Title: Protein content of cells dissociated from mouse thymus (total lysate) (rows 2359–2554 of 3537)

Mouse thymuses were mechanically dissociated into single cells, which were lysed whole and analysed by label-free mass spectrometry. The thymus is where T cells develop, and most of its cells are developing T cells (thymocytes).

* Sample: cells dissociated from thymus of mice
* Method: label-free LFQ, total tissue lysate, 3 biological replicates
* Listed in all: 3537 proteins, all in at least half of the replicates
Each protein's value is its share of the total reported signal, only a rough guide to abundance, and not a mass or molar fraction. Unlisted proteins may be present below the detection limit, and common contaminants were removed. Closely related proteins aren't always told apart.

Mrpl15 (Large ribosomal subunit protein uL15m) [Q9CPR5]: 26 ppm; Dpy30 (Protein dpy-30 homolog) [Q99LT0]: 26 ppm; Tm9sf4 (Transmembrane 9 superfamily member 4) [Q8BH24]: 26 ppm; Atpaf2 (ATP synthase mitochondrial F1 complex assembly factor 2) [Q91YY4]: 26 ppm; Zc3hc1 (Zinc finger C3HC-type protein 1) [Q80YV2]: 26 ppm; Lage3 (EKC/KEOPS complex subunit Lage3) [Q9CR70]: 26 ppm; Fscn1 (Fascin) [Q61553]: 26 ppm; Ppp1r9b (Neurabin-2) [Q6R891]: 26 ppm; Rabepk (Rab9 effector protein with kelch motifs) [Q8VCH5]: 26 ppm; Wdr18 (WD repeat-containing protein 18) [Q4VBE8]: 26 ppm; Tut1 (Speckle targeted PIP5K1A-regulated poly(A) polymerase) [Q8R3F9]: 26 ppm; Dtd1 (D-aminoacyl-tRNA deacylase 1) [Q9DD18]: 26 ppm; Tubb3 (Tubulin beta-3 chain) [Q9ERD7]: 25 ppm; Zw10 (Centromere/kinetochore protein zw10 homolog) [O54692]: 25 ppm; Dus3l (tRNA-dihydrouridine(47) synthase [NAD(P)(+)]-like) [Q91XI1]: 25 ppm.
Pnkp (Bifunctional polynucleotide phosphatase/kinase) [Q9JLV6]: 25 ppm; Sephs2 (Selenide, water dikinase 2) [P97364]: 25 ppm; Vps25 (Vacuolar protein-sorting-associated protein 25) [Q9CQ80]: 25 ppm; Riox2 (Ribosomal oxygenase 2) [Q8CD15]: 25 ppm; Nup85 (Nuclear pore complex protein Nup85) [Q8R480]: 25 ppm; Chaf1b (Chromatin assembly factor 1 subunit B) [Q9D0N7]: 25 ppm; Bcs1l (Mitochondrial chaperone BCS1) [Q9CZP5]: 25 ppm; Usp25 (Ubiquitin carboxyl-terminal hydrolase 25) [P57080]: 25 ppm; Slc25a1 (Tricarboxylate transport protein, mitochondrial) [Q8JZU2]: 25 ppm; Pus1 (Pseudouridylate synthase 1 homolog) [Q9WU56]: 25 ppm; Parg (Poly(ADP-ribose) glycohydrolase) [O88622]: 25 ppm; Trmt10c (tRNA methyltransferase 10 homolog C) [Q3UFY8]: 25 ppm; Aacs (Acetoacetyl-CoA synthetase) [Q9D2R0]: 25 ppm; Myo1c (Unconventional myosin-Ic) [Q9WTI7]: 25 ppm; Gbe1 (1,4-alpha-glucan-branching enzyme) [Q9D6Y9]: 25 ppm.
Cdkn2c (Cyclin-dependent kinase 4 inhibitor C) [Q60772]: 25 ppm; Q3TQI7 (Splicing factor C9orf78 homolog): 25 ppm; Acsl4 (Long-chain-fatty-acid--CoA ligase 4) [Q9QUJ7]: 25 ppm; Mapkapk2 (MAP kinase-activated protein kinase 2) [P49138]: 25 ppm; Irf2bp2 (Interferon regulatory factor 2-binding protein 2) [E9Q1P8]: 25 ppm; Rel (Proto-oncogene c-Rel) [P15307]: 25 ppm; Lrch1 (Leucine-rich repeat and calponin homology domain-containing protein 1) [P62046]: 25 ppm; Rgcc (Regulator of cell cycle RGCC) [Q9DBX1]: 25 ppm; Cpsf2 (Cleavage and polyadenylation specificity factor subunit 2) [O35218]: 25 ppm; Nudcd3 (NudC domain-containing protein 3) [Q8R1N4]: 25 ppm; Chtf18 (Chromosome transmission fidelity protein 18 homolog) [Q8BIW9]: 25 ppm; Iscu (Iron-sulfur cluster assembly enzyme ISCU) [Q9D7P6]: 25 ppm; Gbp3 (Guanylate-binding protein 3) [Q61107]: 25 ppm; Lin7c (Protein lin-7 homolog C) [O88952]: 25 ppm; Spc24 (Kinetochore protein Spc24) [Q9D083]: 25 ppm.
Dhodh (Dihydroorotate dehydrogenase (quinone), mitochondrial) [O35435]: 25 ppm; Pdcl (Phosducin-like protein) [Q9DBX2]: 25 ppm; Fas (Tumor necrosis factor receptor superfamily member 6) [P25446]: 25 ppm; Uap1l1 (UDP-N-acetylhexosamine pyrophosphorylase-like protein 1) [Q3TW96]: 25 ppm; Q9CRC3 (UPF0235 protein C15orf40 homolog): 25 ppm; Grap (GRB2-related adapter protein) [Q9CX99]: 25 ppm; Epm2aip1 (EPM2A-interacting protein 1) [Q8VEH5]: 25 ppm; Ccdc6 (Coiled-coil domain-containing protein 6) [D3YZP9]: 25 ppm; Dgcr8 (Microprocessor complex subunit DGCR8) [Q9EQM6]: 25 ppm; Ergic1 (Endoplasmic reticulum-Golgi intermediate compartment protein 1) [Q9DC16]: 25 ppm; Triap1 (TP53-regulated inhibitor of apoptosis 1) [Q9D8Z2]: 25 ppm; Cand2 (Cullin-associated NEDD8-dissociated protein 2) [Q6ZQ73]: 25 ppm; Rabgap1 (Rab GTPase-activating protein 1) [A2AWA9]: 25 ppm; Pam16 (Mitochondrial import inner membrane translocase subunit TIM16) [Q9CQV1]: 24 ppm; Sf3b6 (Splicing factor 3B subunit 6) [P59708]: 24 ppm.
Rdh11 (Retinol dehydrogenase 11) [Q9QYF1]: 24 ppm; Trp53i11 (Tumor protein p53-inducible protein 11) [Q4QQM4]: 24 ppm; Emc7 (Endoplasmic reticulum membrane protein complex subunit 7) [Q9EP72]: 24 ppm; Mrps16 (Small ribosomal subunit protein bS16m) [Q9CPX7]: 24 ppm; Hectd3 (E3 ubiquitin-protein ligase HECTD3) [Q3U487]: 24 ppm; Sp1 (Transcription factor Sp1) [O89090]: 24 ppm; Rida (2-iminobutanoate/2-iminopropanoate deaminase) [P52760]: 24 ppm; Psmg2 (Proteasome assembly chaperone 2) [Q9EST4]: 24 ppm; Acap2 (Arf-GAP with coiled-coil, ANK repeat and PH domain-containing protein 2) [Q6ZQK5]: 24 ppm; Ddx47 (Probable ATP-dependent RNA helicase DDX47) [Q9CWX9]: 24 ppm; Wrnip1 (ATPase WRNIP1) [Q91XU0]: 24 ppm; Ostc (Oligosaccharyltransferase complex subunit OSTC) [Q78XF5]: 24 ppm; Zbp1 (Z-DNA-binding protein 1) [Q9QY24]: 24 ppm; Arrb2 (Beta-arrestin-2) [Q91YI4]: 24 ppm; Dnajc11 (DnaJ homolog subfamily C member 11) [Q5U458]: 24 ppm.
Gosr2 (Golgi SNAP receptor complex member 2) [O35166]: 24 ppm; Rabif (Guanine nucleotide exchange factor MSS4) [Q91X96]: 24 ppm; Ago1 (Protein argonaute-1) [Q8CJG1]: 24 ppm; Hirip3 (HIRA-interacting protein 3) [Q8BLH7]: 24 ppm; Wdr48 (WD repeat-containing protein 48) [Q8BH57]: 24 ppm; Nelfa (Negative elongation factor A) [Q8BG30]: 24 ppm; Gtf2i (General transcription factor II-I) [Q9ESZ8]: 24 ppm; Atg7 (Ubiquitin-like modifier-activating enzyme ATG7) [Q9D906]: 24 ppm; Birc6 (Dual E2 ubiquitin-conjugating enzyme/E3 ubiquitin-protein ligase BIRC6) [O88738]: 24 ppm; Gstk1 (Glutathione S-transferase kappa 1) [Q9DCM2]: 24 ppm; Ssbp2 (Single-stranded DNA-binding protein 2) [Q9CYZ8]: 24 ppm; Mtnd1 (NADH-ubiquinone oxidoreductase chain 1) [P03888]: 24 ppm; Mef2a (Myocyte-specific enhancer factor 2A) [Q60929]: 24 ppm; Manba (Beta-mannosidase) [Q8K2I4]: 24 ppm; Sart1 (U4/U6.U5 tri-snRNP-associated protein 1) [Q9Z315]: 24 ppm.
H1-2 (Histone H1.2) [P15864]: 24 ppm; Trim33 (E3 ubiquitin-protein ligase TRIM33) [Q99PP7]: 24 ppm; Mff (Mitochondrial fission factor) [Q6PCP5]: 23 ppm; Adissp (Adipose-secreted signaling protein) [Q9D1K7]: 23 ppm; Hddc2 (5'-deoxynucleotidase HDDC2) [Q3SXD3]: 23 ppm; Rrp1 (Ribosomal RNA processing protein 1 homolog A) [P56183]: 23 ppm; Arhgap27 (Rho GTPase-activating protein 27) [A2AB59]: 23 ppm; Nqo2 (Ribosyldihydronicotinamide dehydrogenase [quinone]) [Q9JI75]: 23 ppm; Rnf2 (E3 ubiquitin-protein ligase RING2) [Q9CQJ4]: 23 ppm; Entpd5 (Ectonucleoside triphosphate diphosphohydrolase 5) [Q9WUZ9]: 23 ppm; Dhx29 (ATP-dependent RNA helicase DHX29) [Q6PGC1]: 23 ppm; Pcbd2 (Pterin-4-alpha-carbinolamine dehydratase 2) [Q9CZL5]: 23 ppm; Cxcr4 (C-X-C chemokine receptor type 4) [P70658]: 23 ppm; Bag5 (BAG family molecular chaperone regulator 5) [Q8CI32]: 23 ppm; Vars2 (Valine--tRNA ligase, mitochondrial) [Q3U2A8]: 23 ppm.
Htra2 (Serine protease HTRA2, mitochondrial) [Q9JIY5]: 23 ppm; Tp53rkb (EKC/KEOPS complex subunit Tp53rkb) [Q99PW4]: 23 ppm; Itk (Tyrosine-protein kinase ITK/TSK) [Q03526]: 23 ppm; Q8C708 (Transmembrane protein C16orf54 homolog): 23 ppm; Ly6d (Lymphocyte antigen 6D) [P35459]: 23 ppm; Tcf12 (Transcription factor 12) [Q61286]: 23 ppm; Stx4 (Syntaxin-4) [P70452]: 23 ppm; Tbl1x (F-box-like/WD repeat-containing protein TBL1X) [Q9QXE7]: 23 ppm; Hikeshi (Protein Hikeshi) [Q9DD02]: 23 ppm; Dock11 (Dedicator of cytokinesis protein 11) [A2AF47]: 23 ppm; Ccnh (Cyclin-H) [Q61458]: 23 ppm; Afg3l2 (Mitochondrial inner membrane m-AAA protease component AFG3L2) [Q8JZQ2]: 23 ppm; Setd3 (Actin-histidine N-methyltransferase) [Q91WC0]: 23 ppm; Rprd1a (Regulation of nuclear pre-mRNA domain-containing protein 1A) [Q8VDS4]: 23 ppm; Sbf1 (Myotubularin-related protein 5) [Q6ZPE2]: 23 ppm.
Mrpl17 (Large ribosomal subunit protein bL17m) [Q9D8P4]: 23 ppm; Naa25 (N-alpha-acetyltransferase 25, NatB auxiliary subunit) [Q8BWZ3]: 23 ppm; Carm1 (Histone-arginine methyltransferase CARM1) [Q9WVG6]: 23 ppm; Pigt (GPI-anchor transamidase component PIGT) [Q8BXQ2]: 23 ppm; Golph3 (Golgi phosphoprotein 3) [Q9CRA5]: 23 ppm; Runx1 (Runt-related transcription factor 1) [Q03347]: 23 ppm; Isy1 (Pre-mRNA-splicing factor ISY1 homolog) [Q69ZQ2]: 23 ppm; Magt1 (Dolichyl-diphosphooligosaccharide--protein glycosyltransferase subunit MAGT1) [Q9CQY5]: 23 ppm; Plekhf2 (Pleckstrin homology domain-containing family F member 2) [Q91WB4]: 23 ppm; Ripor2 (Rho family-interacting cell polarization regulator 2) [Q80U16]: 23 ppm; Ncstn (Nicastrin) [P57716]: 23 ppm; Sf3b4 (Splicing factor 3B subunit 4) [Q8QZY9]: 22 ppm; Cstf1 (Cleavage stimulation factor subunit 1) [Q99LC2]: 22 ppm; Ppp2r5e (Serine/threonine-protein phosphatase 2A 56 kDa regulatory subunit epsilon isoform) [Q61151]: 22 ppm; Ramac (RNA guanine-N7 methyltransferase activating subunit) [Q9CQY2]: 22 ppm.
Ptpra (Receptor-type tyrosine-protein phosphatase alpha) [P18052]: 22 ppm; Isca2 (Iron-sulfur cluster assembly 2 homolog, mitochondrial) [Q9DCB8]: 22 ppm; Vps4a (Vacuolar protein sorting-associated protein 4A) [Q8VEJ9]: 22 ppm; Gins1 (DNA replication complex GINS protein PSF1) [Q9CZ15]: 22 ppm; Plek (Pleckstrin) [Q9JHK5]: 22 ppm; Nfkbia (NF-kappa-B inhibitor alpha) [Q9Z1E3]: 22 ppm; Irf3 (Interferon regulatory factor 3) [P70671]: 22 ppm; Limd1 (LIM domain-containing protein 1) [Q9QXD8]: 22 ppm; Mcu (Calcium uniporter protein, mitochondrial) [Q3UMR5]: 22 ppm; H2-Q7/H2-Q9 (H-2 class I histocompatibility antigen, Q7 alpha chain) [P14429]: 22 ppm; Trappc12 (Trafficking protein particle complex subunit 12) [Q8K2L8]: 22 ppm; Mdc1 (Mediator of DNA damage checkpoint protein 1) [Q5PSV9]: 22 ppm; Asph (Aspartyl/asparaginyl beta-hydroxylase) [Q8BSY0]: 22 ppm; Bak1 (Bcl-2 homologous antagonist/killer) [O08734]: 22 ppm; Cstf3 (Cleavage stimulation factor subunit 3) [Q99LI7]: 22 ppm.
Ighm (Immunoglobulin heavy constant mu) [P01872]: 22 ppm; Tab1 (TGF-beta-activated kinase 1 and MAP3K7-binding protein 1) [Q8CF89]: 22 ppm; Gtf2e1 (General transcription factor IIE subunit 1) [Q9D0D5]: 22 ppm; Nras (GTPase NRas) [P08556]: 22 ppm; Iap (IgE-binding protein) [P03975]: 22 ppm; Ube2f/Ube2fb (NEDD8-conjugating enzyme UBE2F) [Q9CY34]: 22 ppm; Pofut1 (GDP-fucose protein O-fucosyltransferase 1) [Q91ZW2]: 22 ppm; Rbm14 (RNA-binding protein 14) [Q8C2Q3]: 22 ppm; Rbbp5 (Retinoblastoma-binding protein 5) [Q8BX09]: 22 ppm; Mrps15 (Small ribosomal subunit protein uS15m) [Q9DC71]: 22 ppm; Gabpb2 (GA-binding protein subunit beta-2) [P81069]: 22 ppm; Rap2c (Ras-related protein Rap-2c) [Q8BU31]: 22 ppm; Abr (Active breakpoint cluster region-related protein) [Q5SSL4]: 22 ppm; Ppp1r2 (Protein phosphatase inhibitor 2) [Q9DCL8]: 22 ppm; Pik3r4 (Phosphoinositide 3-kinase regulatory subunit 4) [Q8VD65]: 22 ppm.
Sirt5 (NAD-dependent protein deacylase sirtuin-5, mitochondrial) [Q8K2C6]: 22 ppm; Galnt1 (Polypeptide N-acetylgalactosaminyltransferase 1) [O08912]: 22 ppm; Tk1 (Thymidine kinase, cytosolic) [P04184]: 22 ppm; Acp6 (Lysophosphatidic acid phosphatase type 6) [Q8BP40]: 22 ppm; Nup37 (Nucleoporin Nup37) [Q9CWU9]: 22 ppm; Cd84 (SLAM family member 5) [Q18PI6]: 22 ppm; Dlgap4 (Disks large-associated protein 4) [B1AZP2]: 22 ppm; Clec2d (C-type lectin domain family 2 member D) [Q91V08]: 22 ppm; Ate1 (Arginyl-tRNA--protein transferase 1) [Q9Z2A5]: 22 ppm; Smap1 (Stromal membrane-associated protein 1) [Q91VZ6]: 22 ppm; Mtif2 (Translation initiation factor IF-2, mitochondrial) [Q91YJ5]: 22 ppm; Bysl (Bystin) [O54825]: 22 ppm; Ttll3 (Tubulin monoglycylase TTLL3) [A4Q9E5]: 22 ppm; Sipa1 (Signal-induced proliferation-associated protein 1) [P46062]: 21 ppm; Pnpo (Pyridoxine-5'-phosphate oxidase) [Q91XF0]: 21 ppm.
Ythdf3 (YTH domain-containing family protein 3) [Q8BYK6]: 21 ppm; Akr1b8 (Aldose reductase-related protein 2) [P45377]: 21 ppm; Znf830 (Zinc finger protein 830) [Q8R1N0]: 21 ppm; Rbbp9 (Serine hydrolase RBBP9) [O88851]: 21 ppm; Nemf (Ribosome quality control complex subunit NEMF) [Q8CCP0]: 21 ppm; Tbl2 (Transducin beta-like protein 2) [Q9R099]: 21 ppm; Ptges2 (Prostaglandin E synthase 2) [Q8BWM0]: 21 ppm; Pik3cd (Phosphatidylinositol 4,5-bisphosphate 3-kinase catalytic subunit delta isoform) [O35904]: 21 ppm; Atxn3 (Ataxin-3) [Q9CVD2]: 21 ppm; Nln (Neurolysin, mitochondrial) [Q91YP2]: 21 ppm; Mnat1 (CDK-activating kinase assembly factor MAT1) [P51949]: 21 ppm; Babam2 (BRISC and BRCA1-A complex member 2) [Q8K3W0]: 21 ppm; Nelfb (Negative elongation factor B) [Q8C4Y3]: 21 ppm; Dcaf1 (DDB1- and CUL4-associated factor 1) [Q80TR8]: 21 ppm; Atxn2 (Ataxin-2) [O70305]: 21 ppm.
Cog3 (Conserved oligomeric Golgi complex subunit 3) [Q8CI04]: 21 ppm.